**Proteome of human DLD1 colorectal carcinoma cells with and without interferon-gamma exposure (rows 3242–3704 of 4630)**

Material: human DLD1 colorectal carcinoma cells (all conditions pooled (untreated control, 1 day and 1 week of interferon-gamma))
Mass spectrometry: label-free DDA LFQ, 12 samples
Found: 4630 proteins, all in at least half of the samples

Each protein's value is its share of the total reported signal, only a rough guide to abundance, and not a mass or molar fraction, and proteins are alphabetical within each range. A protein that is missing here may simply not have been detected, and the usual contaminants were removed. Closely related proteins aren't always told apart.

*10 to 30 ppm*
ABCB10, ATP-binding cassette sub-family B member 10, mitochondrial
ADAM9, Disintegrin and metalloproteinase domain-containing protein 9
ADGRG1, Adhesion G-protein coupled receptor G1
AGTRAP, Type-1 angiotensin II receptor-associated protein
AJUBA, LIM domain-containing protein ajuba
AKT1, RAC-alpha serine/threonine-protein kinase
ALDH5A1, Succinate-semialdehyde dehydrogenase, mitochondrial
ALKBH5, RNA demethylase ALKBH5
AMDHD2, N-acetylglucosamine-6-phosphate deacetylase
ANKS1A, Ankyrin repeat and SAM domain-containing protein 1A
AP1G2, AP-1 complex subunit gamma-like 2
APLP2, Amyloid beta precursor like protein 2
APTX, Aprataxin
ARFGEF2, Brefeldin A-inhibited guanine nucleotide-exchange protein 2
ARK2N, Protein ARK2N
ARL6IP1, ADP-ribosylation factor-like protein 6-interacting protein 1
ARRB1, Beta-arrestin-1
ATG4B, Cysteine protease ATG4B
ATP5F1EP2/ATP5F1E, ATP synthase subunit epsilon-like protein, mitochondrial
ATRX, Transcriptional regulator ATRX
ATXN3, Ataxin-3
BACC1, BPTF-associated chromatin complex component 1
BCL9L, B-cell CLL/lymphoma 9-like protein
BRD2, Bromodomain-containing protein 2
BSPRY, B box and SPRY domain-containing protein
BUD23, 18S rRNA (guanine-N(7))-methyltransferase
CASP4, Caspase-4
CBL, E3 ubiquitin-protein ligase CBL
CBR3, Carbonyl reductase [NADPH] 3
CCDC186, Coiled-coil domain-containing protein 186
CD151, CD151 antigen
CDC123, Translation initiation factor eIF2 assembly protein
CDC27, Cell division cycle protein 27 homolog
CDK4, Cyclin-dependent kinase 4
CDS2, Phosphatidate cytidylyltransferase 2
CEP131, Centrosomal protein of 131 kDa
CEPT1, Choline/ethanolaminephosphotransferase 1
CERT1, Ceramide transfer protein
CHD1, Chromodomain-helicase-DNA-binding protein 1
CHM, Rab proteins geranylgeranyltransferase component A 1
CIAO2A, Cytosolic iron-sulfur assembly component 2A
CLCC1, Chloride channel CLIC-like protein 1
CLN6, Ceroid-lipofuscinosis neuronal protein 6
CNOT10, CCR4-NOT transcription complex subunit 10
CNOT7, CCR4-NOT transcription complex subunit 7
CPSF4, Cleavage and polyadenylation specificity factor subunit 4
CTSC, Dipeptidyl peptidase 1
CUSTOS, Protein CUSTOS
CUTA, Protein CutA
CWC27, Spliceosome-associated protein CWC27 homolog
DCAF7, DDB1- and CUL4-associated factor 7
DCAF8, DDB1- and CUL4-associated factor 8
DCTD, Deoxycytidylate deaminase
DDX19B, ATP-dependent RNA helicase DDX19B
DECR2, Peroxisomal 2,4-dienoyl-CoA reductase [(3E)-enoyl-CoA-producing]
DFFB, DNA fragmentation factor subunit beta
DHRS11, Dehydrogenase/reductase SDR family member 11
DHX8, ATP-dependent RNA helicase DHX8
DLG3, Disks large homolog 3
DNAJC17, DnaJ homolog subfamily C member 17
DNASE2, Deoxyribonuclease-2-alpha
DPH2, 2-(3-amino-3-carboxypropyl)histidine synthase subunit 2
DPP7, Dipeptidyl peptidase 2
EHBP1L1, EH domain-binding protein 1-like protein 1
ENDOG, Endonuclease G, mitochondrial
EPS8, Epidermal growth factor receptor kinase substrate 8
ERAP1, Endoplasmic reticulum aminopeptidase 1
ERGIC2, Endoplasmic reticulum-Golgi intermediate compartment protein 2
ESRP2, Epithelial splicing regulatory protein 2
EXD2, Exonuclease 3'-5' domain-containing protein 2
EXOC6B, Exocyst complex component 6B
EXOSC1, Exosome complex component CSL4
FAH, Fumarylacetoacetase
FAM210A, Protein FAM210A
FAM83G, Protein FAM83G
FAS, Tumor necrosis factor receptor superfamily member 6
FIBP, Acidic fibroblast growth factor intracellular-binding protein
FUCA1, Tissue alpha-L-fucosidase
FXN, Frataxin, mitochondrial
GABARAPL2, Gamma-aminobutyric acid receptor-associated protein-like 2
GALNT7, N-acetylgalactosaminyltransferase 7
GAN, Gigaxonin
GCAT, 2-amino-3-ketobutyrate coenzyme A ligase, mitochondrial
GGA1, ADP-ribosylation factor-binding protein GGA1
GGA2, ADP-ribosylation factor-binding protein GGA2
GID8, Glucose-induced degradation protein 8 homolog
GK/GK3, Glycerol kinase
GLYR1, Cytokine-like nuclear factor N-PAC
GNG12, Guanine nucleotide-binding protein G(I)/G(S)/G(O) subunit gamma-12
GNL3L, Guanine nucleotide-binding protein-like 3-like protein
GPD1L, Glycerol-3-phosphate dehydrogenase 1-like protein
GPN1, GPN-loop GTPase 1
GRHL2, Grainyhead-like protein 2 homolog
GSDMB, Gasdermin-B
GSK3A, Glycogen synthase kinase-3 alpha
GTF2H3, General transcription factor IIH subunit 3
GTF3C3, General transcription factor 3C polypeptide 3
HAUS6, HAUS augmin-like complex subunit 6
HDHD2, Haloacid dehalogenase-like hydrolase domain-containing protein 2
HDHD3, Haloacid dehalogenase-like hydrolase domain-containing protein 3
HELZ2, 3'-5' exoribonuclease HELZ2
HID1, Protein HID1
HIGD1A, HIG1 domain family member 1A, mitochondrial
HLCS, Biotin--protein ligase
HSF1, Heat shock factor protein 1
HSPA13, Heat shock 70 kDa protein 13
ICMT, Protein-S-isoprenylcysteine O-methyltransferase
IKBIP, Inhibitor of nuclear factor kappa-B kinase-interacting protein
IL18, Interleukin-18
INTS1, Integrator complex subunit 1
INTS11, Integrator complex subunit 11
INTS14, Integrator complex subunit 14
INTS7, Integrator complex subunit 7
ISCU, Iron-sulfur cluster assembly enzyme ISCU
ITGAV, Integrin alpha-V
ITPR2, Inositol 1,4,5-trisphosphate-gated calcium channel ITPR2
ITPRID2, Protein ITPRID2
JMJD6, Bifunctional arginine demethylase and lysyl-hydroxylase JMJD6
KIAA1143, Uncharacterized protein KIAA1143
KIAA1217, Sickle tail protein homolog
KIF21A, Kinesin-like protein KIF21A
KIF3A, Kinesin-like protein KIF3A
KIF3B, Kinesin-like protein KIF3B
KNTC1, Kinetochore-associated protein 1
KRT20, Keratin, type I cytoskeletal 20
LAMTOR2, Ragulator complex protein LAMTOR2
LEMD2, LEM domain-containing protein 2
LEO1, RNA polymerase-associated protein LEO1
LRWD1, Leucine-rich repeat and WD repeat-containing protein 1
LSM12, Protein LSM12
LYRM4, LYR motif-containing protein 4
MAN1B1, Endoplasmic reticulum mannosyl-oligosaccharide 1,2-alpha-mannosidase
MAP1LC3B2/MAP1LC3B/MAP1LC3A, Microtubule-associated protein 1 light chain 3 beta 2
MAPK3, Mitogen-activated protein kinase 3
MBLAC2, Acyl-coenzyme A thioesterase MBLAC2
MCAT, Malonyl-CoA-acyl carrier protein transacylase, mitochondrial
MCFD2, Multiple coagulation factor deficiency protein 2
MED15, Mediator of RNA polymerase II transcription subunit 15
METTL14, N(6)-adenosine-methyltransferase non-catalytic subunit METTL14
MGAT2, Alpha-1,6-mannosyl-glycoprotein 2-beta-N-acetylglucosaminyltransferase
MGMT, Methylated-DNA--protein-cysteine methyltransferase
MIOS, GATOR2 complex protein MIOS
MMTAG2, Multiple myeloma tumor-associated protein 2
MORC3, MORC family CW-type zinc finger protein 3
MPDU1, Mannose-P-dolichol utilization defect 1 protein
MPHOSPH6, M-phase phosphoprotein 6
MRPL27, Large ribosomal subunit protein bL27m
MRPL41, Large ribosomal subunit protein mL41
MRPL55, Large ribosomal subunit protein mL55
MRPS14, Small ribosomal subunit protein uS14m
MTARC2, Mitochondrial amidoxime reducing component 2
MTMR1, Phosphatidylinositol-3-phosphate phosphatase MTMR1
MTR, Methionine synthase
MTX3, Metaxin-3
MYO9B, Unconventional myosin-IXb
NAA20, N-alpha-acetyltransferase 20
NACC1, Nucleus accumbens-associated protein 1
NCBP2, Nuclear cap-binding protein subunit 2
NDUFA2, NADH dehydrogenase [ubiquinone] 1 alpha subcomplex subunit 2
NDUFAF7, Protein arginine methyltransferase NDUFAF7, mitochondrial
NDUFB4, NADH dehydrogenase [ubiquinone] 1 beta subcomplex subunit 4
NEDD4L, E3 ubiquitin-protein ligase NEDD4-like
NEDD8, Ubiquitin-like protein NEDD8
NUDCD3, NudC domain-containing protein 3
NUDT12, NAD-capped RNA hydrolase NUDT12
ORC3, Origin recognition complex subunit 3
ORC4, Origin recognition complex subunit 4
ORC5, Origin recognition complex subunit 5
OSBPL11, Oxysterol-binding protein-related protein 11
OTUD4, OTU domain-containing protein 4
PAAF1, Proteasomal ATPase-associated factor 1
PAK4, Serine/threonine-protein kinase PAK 4
PALS2, Protein PALS2
PARS2, Probable proline--tRNA ligase, mitochondrial
PC, Pyruvate carboxylase, mitochondrial
PDF, Peptide deformylase, mitochondrial
PDXP, Chronophin
PDZD8, PDZ domain-containing protein 8
PEA15, Astrocytic phosphoprotein PEA-15
PEX11B, Peroxisomal membrane protein 11B
PFKFB4/PFKFB1, 6-phosphofructo-2-kinase/fructose-2,6-bisphosphatase 4
PINX1, PIN2/TERF1-interacting telomerase inhibitor 1
PISD, Phosphatidylserine decarboxylase proenzyme, mitochondrial
PKN1, Serine/threonine-protein kinase N1
PKP4, Plakophilin-4
POLB, DNA polymerase beta
POLR1B, DNA-directed RNA polymerase I subunit RPA2
PPIP5K1, Inositol hexakisphosphate and diphosphoinositol-pentakisphosphate kinase 1
PRAG1, Inactive tyrosine-protein kinase PRAG1
PRKAB1, 5'-AMP-activated protein kinase subunit beta-1
PRPF38B, Pre-mRNA-splicing factor 38B
PTGFRN, Prostaglandin F2 receptor negative regulator
PTGR1, Prostaglandin reductase 1
PTPN9, Tyrosine-protein phosphatase non-receptor type 9
PUM2, Pumilio homolog 2
QPCTL, Glutaminyl-peptide cyclotransferase-like protein
RAB2B, Ras-related protein Rab-2B
RABEP1, Rab GTPase-binding effector protein 1
RBBP6, E3 ubiquitin-protein ligase RBBP6
RBM27, RNA-binding protein 27
RBM42, RNA-binding protein 42
RBM5, RNA-binding protein 5
RBP1, Retinol-binding protein 1
RBPJ, Recombining binding protein suppressor of hairless
RCOR1, REST corepressor 1
RDH13, Retinol dehydrogenase 13
REPIN1, DNA-binding protein REPIN1
RHOB, Rho-related GTP-binding protein RhoB
RHOF, Rho-related GTP-binding protein RhoF
RIGI, Antiviral innate immune response receptor RIG-I
RNASEH2A, Ribonuclease H2 subunit A
RNF126, E3 ubiquitin-protein ligase RNF126
RPL37, Large ribosomal subunit protein eL37
RPP38, Ribonuclease P protein subunit p38
RPP40, Ribonuclease P protein subunit p40
RRAS, Ras-related protein R-Ras
RRP15, RRP15-like protein
RRP7A, Ribosomal RNA-processing protein 7 homolog A
RSL24D1, Probable ribosome biogenesis protein RLP24
SH3GL2, Endophilin-A1
SIGIRR, Single Ig IL-1-related receptor
SLC31A1, High affinity copper uptake protein 1
SLC35A4, SLC35A4 upstream open reading frame protein
SLC35E1, Solute carrier family 35 member E1
SLC35F6, Solute carrier family 35 member F6
SLC38A10, Solute carrier family 38 member 10
SNAP29, Synaptosomal-associated protein 29
SNIP1, Smad nuclear-interacting protein 1
SPRYD4, SPRY domain-containing protein 4
SPTY2D1, Protein SPT2 homolog
SSU72, RNA polymerase II subunit A C-terminal domain phosphatase SSU72
STAT6, Signal transducer and activator of transcription 6
STEAP4, Metalloreductase STEAP4
STING1, Stimulator of interferon genes protein
STK24, Serine/threonine-protein kinase 24
STK39, STE20/SPS1-related proline-alanine-rich protein kinase
STK4, Serine/threonine-protein kinase 4
STRN4, Striatin-4
STX17, Syntaxin-17
SUGP1, SURP and G-patch domain-containing protein 1
SYVN1, E3 ubiquitin-protein ligase synoviolin
TBC1D10B, TBC1 domain family member 10B
TBCC, Tubulin-specific chaperone C
TCF20, Transcription factor 20
TCF25, Ribosome quality control complex subunit TCF25
TEX10, Testis-expressed protein 10
THG1L, Probable tRNA(His) guanylyltransferase
TIMM8B, Mitochondrial import inner membrane translocase subunit Tim8 B
TM9SF1, Transmembrane 9 superfamily member 1
TMBIM6, Bax inhibitor 1
TMEM245, Transmembrane protein 245
TMEM30A, Cell cycle control protein 50A
TMEM68, DGAT1/2-independent enzyme synthesizing storage lipids
TMEM97, Sigma intracellular receptor 2
TP53RK, EKC/KEOPS complex subunit TP53RK
TRADD, Tumor necrosis factor receptor type 1-associated DEATH domain protein
TRIOBP, TRIO and F-actin-binding protein
TXNL4A, Thioredoxin-like protein 4A
UBL4A, Ubiquitin-like protein 4A
UBR2, E3 ubiquitin-protein ligase UBR2
UBXN6, UBX domain-containing protein 6
UPF3B, Regulator of nonsense transcripts 3B
UQCC2, Ubiquinol-cytochrome c reductase complex assembly factor 2
URI1, Unconventional prefoldin RPB5 interactor 1
USP25, Ubiquitin carboxyl-terminal hydrolase 25
VAMP7, Vesicle-associated membrane protein 7
VPS18, Vacuolar protein sorting-associated protein 18 homolog
VPS25, Vacuolar protein-sorting-associated protein 25
VPS33B, Vacuolar protein sorting-associated protein 33B
VPS51, Vacuolar protein sorting-associated protein 51 homolog
VTI1B, Vesicle transport through interaction with t-SNAREs homolog 1B
WASH3P/WASH2P/WASHC1, Putative WAS protein family homolog 3
WDR4, tRNA (guanine-N(7)-)-methyltransferase non-catalytic subunit WDR4
WDR70, WD repeat-containing protein 70
WIPI2, WD repeat domain phosphoinositide-interacting protein 2
WIZ, Protein Wiz
YTHDC2, 3'-5' RNA helicase YTHDC2
ZC3HC1, Zinc finger C3HC-type protein 1
ZDHHC3, Palmitoyltransferase ZDHHC3
ZNF384, Zinc finger protein 384
ZNF511, Zinc finger protein 511

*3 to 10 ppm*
AAGAB, Alpha- and gamma-adaptin-binding protein p34
ABCC1, Multidrug resistance-associated protein 1
ABHD16A, Phosphatidylserine lipase ABHD16A
ADAM17, Disintegrin and metalloproteinase domain-containing protein 17
AFG2B, ATPase family gene 2 protein homolog B
AGO3, Protein argonaute-3
AHR, Aryl hydrocarbon receptor
ANAPC2, Anaphase-promoting complex subunit 2
ANKHD1, Ankyrin repeat and KH domain-containing protein 1
APOO, MICOS complex subunit MIC26
ARHGAP12, Rho GTPase-activating protein 12
ASDURF, ASNSD1 upstream open reading frame protein
AUH, Methylglutaconyl-CoA hydratase, mitochondrial
B3GAT3, Galactosylgalactosylxylosylprotein 3-beta-glucuronosyltransferase 3
BNIP1, Vesicle transport protein SEC20
BSDC1, BSD domain-containing protein 1
BTAF1, TATA-binding protein-associated factor 172
C1orf198, Uncharacterized protein C1orf198
CAPN7, Calpain-7
CASP3, Caspase-3
CCDC12, Coiled-coil domain-containing protein 12
CCDC134, Coiled-coil domain-containing protein 134
CCDC59, Thyroid transcription factor 1-associated protein 26
CCNL1, Cyclin-L1
CCZ1/CCZ1B, Vacuolar fusion protein CCZ1 homolog
CDK7, Cyclin-dependent kinase 7
CDX2, Homeobox protein CDX-2
COQ5, 2-methoxy-6-polyprenyl-1,4-benzoquinol methylase, mitochondrial
COQ8B, Atypical kinase COQ8B, mitochondrial
CRYZL1, Quinone oxidoreductase-like protein 1
CXADR, Coxsackievirus and adenovirus receptor
D2HGDH, D-2-hydroxyglutarate dehydrogenase, mitochondrial
DCAF11, DDB1- and CUL4-associated factor 11
DCTN6, Dynactin subunit 6
DHFR, Dihydrofolate reductase
DIS3L2, DIS3-like exonuclease 2
DMAC2L, ATP synthase subunit s, mitochondrial
DNAJB12, DnaJ homolog subfamily B member 12
DOCK9, Dedicator of cytokinesis protein 9
DPM3, Dolichol-phosphate mannosyltransferase subunit 3
DUS1L, tRNA-dihydrouridine(16/17) synthase [NAD(P)(+)]-like
EED, Polycomb protein EED
EGLN1, Egl nine homolog 1
EIF4E2, Eukaryotic translation initiation factor 4E type 2
ERLEC1, Endoplasmic reticulum lectin 1
ERO1B, ERO1-like protein beta
FAR1, Fatty acyl-CoA reductase 1
FHL3, Four and a half LIM domains protein 3
FMNL2, Formin-like protein 2
FUCA2, Plasma alpha-L-fucosidase
FUT8, Alpha-(1,6)-fucosyltransferase
GDPD3, Lysophospholipase D GDPD3
GINS1, DNA replication complex GINS protein PSF1
GINS2, DNA replication complex GINS protein PSF2
GLMN, Glomulin
GLT8D1, Glycosyltransferase 8 domain-containing protein 1
GNA13, Guanine nucleotide-binding protein subunit alpha-13
GPAT3, Glycerol-3-phosphate acyltransferase 3
GPAT4, Glycerol-3-phosphate acyltransferase 4
GPATCH8, G patch domain-containing protein 8
GRN, Progranulin
GSTT1, Glutathione S-transferase theta-1
GTF2E1, General transcription factor IIE subunit 1
GTF2H2C/GTF2H2, General transcription factor IIH subunit 2-like protein
HOOK2, Protein Hook homolog 2
IAH1, Isoamyl acetate-hydrolyzing esterase 1 homolog
INTS4, Integrator complex subunit 4
ITGA3, Integrin alpha-3
IVNS1ABP, Influenza virus NS1A-binding protein
L2HGDH, L-2-hydroxyglutarate dehydrogenase, mitochondrial
LCMT1, Leucine carboxyl methyltransferase 1
LLGL1, Lethal(2) giant larvae protein homolog 1
LMAN2L, VIP36-like protein
LMF2, Lipase maturation factor 2
LRRC1, Leucine-rich repeat-containing protein 1
LXN, Latexin
MAN2B1, Lysosomal alpha-mannosidase
MAPKAPK2, MAP kinase-activated protein kinase 2
MEN1, Menin
METTL15, 12S rRNA N(4)-cytidine methyltransferase METTL15
MGME1, Mitochondrial genome maintenance exonuclease 1
MICU2, Calcium uptake protein 2, mitochondrial
MLST8, Target of rapamycin complex subunit LST8
MOCOS, Molybdenum cofactor sulfurase
MORF4L2, Mortality factor 4-like protein 2
MRPL18, Large ribosomal subunit protein uL18m
MRPL28, Large ribosomal subunit protein bL28m
MRPL40, Large ribosomal subunit protein mL40
MRPL54, Large ribosomal subunit protein mL54
MRPS21, Small ribosomal subunit protein bS21m
MRPS26, Small ribosomal subunit protein mS26
MSH3, DNA mismatch repair protein Msh3
MSN, Moesin
MSTO1, Protein misato homolog 1
MUC13, Mucin-13
NAGA, Alpha-N-acetylgalactosaminidase
NAGLU, Alpha-N-acetylglucosaminidase
NDUFA11, NADH dehydrogenase [ubiquinone] 1 alpha subcomplex subunit 11
NDUFS5, NADH dehydrogenase [ubiquinone] iron-sulfur protein 5
NECTIN2, Nectin-2
NEDD1, Protein NEDD1
NKAP, NF-kappa-B-activating protein
NT5C3A, Cytosolic 5'-nucleotidase 3A
NUDT15, Nucleotide triphosphate diphosphatase NUDT15
NUMB, Protein numb homolog
OCIAD2, OCIA domain-containing protein 2
ODR4, Protein odr-4 homolog
P3H1, Prolyl 3-hydroxylase 1
PDSS2, All trans-polyprenyl-diphosphate synthase PDSS2
PFKFB2, 6-phosphofructo-2-kinase/fructose-2,6-bisphosphatase 2
PHF14, PHD finger protein 14
PIK3R4, Phosphoinositide 3-kinase regulatory subunit 4
PIN4, Peptidyl-prolyl cis-trans isomerase NIMA-interacting 4
PLA2G4A, Cytosolic phospholipase A2
PLCH1/PLCH2, 1-phosphatidylinositol 4,5-bisphosphate phosphodiesterase eta-1
POLR2I, DNA-directed RNA polymerase II subunit RPB9
PPIE, Peptidyl-prolyl cis-trans isomerase E
PPM1B, Protein phosphatase 1B
PRIM1, DNA primase small subunit
PRIM2, DNA primase large subunit
PRMT7, Protein arginine N-methyltransferase 7
PRR14L, Protein PRR14L
PRSS23, Serine protease 23
PTPN6, Tyrosine-protein phosphatase non-receptor type 6
PTPRK, Receptor-type tyrosine-protein phosphatase kappa
QSOX2, Sulfhydryl oxidase 2
RAB13, Ras-related protein Rab-13
RAB22A, Ras-related protein Rab-22A
RAB4A, Ras-related protein Rab-4A
REEP6, Receptor expression-enhancing protein 6
RETREG2, Reticulophagy regulator 2
RIF1, Telomere-associated protein RIF1
RNF2, E3 ubiquitin-protein ligase RING2
SAAL1, Protein SAAL1
SAP30BP, SAP30-binding protein
SCAF11, Protein SCAF11
SDE2, Splicing regulator SDE2
SDSL, Serine dehydratase-like
SECTM1, Secreted and transmembrane protein 1
SEL1L, Protein sel-1 homolog 1
SFSWAP, Splicing factor, suppressor of white-apricot homolog
SH2D4A, SH2 domain-containing protein 4A
SHC1, SHC-transforming protein 1
SIRT3, NAD-dependent protein deacetylase sirtuin-3, mitochondrial
SLBP, Histone RNA hairpin-binding protein
SLC39A14, Metal cation symporter ZIP14
SMC5, Structural maintenance of chromosomes protein 5
SMG8, Nonsense-mediated mRNA decay factor SMG8
SMYD3, Histone-lysine N-methyltransferase SMYD3
SMYD5, Protein-lysine N-trimethyltransferase SMYD5
SP3, Transcription factor Sp3
SQLE, Squalene monooxygenase
STX10, Syntaxin-10
SULT1A4/SULT1A3, Sulfotransferase 1A4
SUN2, SUN domain-containing protein 2
TERF2, Telomeric repeat-binding factor 2
TERF2IP, Telomeric repeat-binding factor 2-interacting protein 1
TGOLN2, Trans-Golgi network integral membrane protein 2
THUMPD3, tRNA (guanine(6)-N(2))-methyltransferase THUMP3
TIMMDC1, Complex I assembly factor TIMMDC1, mitochondrial
TJAP1, Tight junction-associated protein 1
TJP3, Tight junction protein ZO-3
TMC4, Voltage-gated chloride channel TMC4
TMEM106B, Transmembrane protein 106B
TMT1B, Thiol S-methyltransferase TMT1B
TOM1, Target of Myb1 membrane trafficking protein
TPM1, Tropomyosin alpha-1 chain
TRAF6, TNF receptor-associated factor 6
TRIM56, E3 ubiquitin-protein ligase TRIM56
TRMT1L, tRNA (guanine(27)-N(2))-dimethyltransferase
TSSC4, U5 small nuclear ribonucleoprotein TSSC4
TTC4, Tetratricopeptide repeat protein 4
UCK2, Uridine-cytidine kinase 2
UHRF1, E3 ubiquitin-protein ligase UHRF1
URM1, Ubiquitin-related modifier 1
VPS16, Vacuolar protein sorting-associated protein 16 homolog
XRCC4, DNA repair protein XRCC4
YIF1B, Protein YIF1B
YIPF5, Protein YIPF5
YJU2, Splicing factor YJU2
YRDC, Threonylcarbamoyl-AMP synthase
ZC3H18, Zinc finger CCCH domain-containing protein 18